Gallus gallus RBM45, Uncharacterized protein

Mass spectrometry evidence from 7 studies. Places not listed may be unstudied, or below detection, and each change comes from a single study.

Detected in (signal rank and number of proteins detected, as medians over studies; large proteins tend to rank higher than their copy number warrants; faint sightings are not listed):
- midbrain [rank 1200 of 5800 (1 study)]
- chondrogenic micromass culture [rank 1500 of 5900 (1 study)]
- DT40 cells [rank 2100 of 5100 (2 studies, 1500 to 2600)]
- bursa of Fabricius (Gallus gallus with Reticuloendotheliosis virus) [rank 2700 of 5600 (1 study)]
- brain [rank 3200 of 6300 (1 study)]

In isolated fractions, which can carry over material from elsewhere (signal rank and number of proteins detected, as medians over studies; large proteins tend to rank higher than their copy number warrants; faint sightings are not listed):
- DT40 cells, chromatin [rank 760 of 4200 (1 study)]

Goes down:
- chondrogenic micromass cultures from chicken embryonic limb bud chondroprogenitor cells; day 15 vs day 1 of chondrogenic culture: 1.7-fold (n=3)
- chondrogenic micromass cultures from chicken embryonic limb bud chondroprogenitor cells; day 6 vs day 1 of chondrogenic culture: 1.6-fold (n=3)

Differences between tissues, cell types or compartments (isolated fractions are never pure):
- Gallus gallus embryo cells; migrasomes (collagen) vs cell body: 1.9-fold lower (n=3)
- Gallus gallus embryo cells; migrasomes (trypsin) vs cell body: 1.9-fold lower (n=2)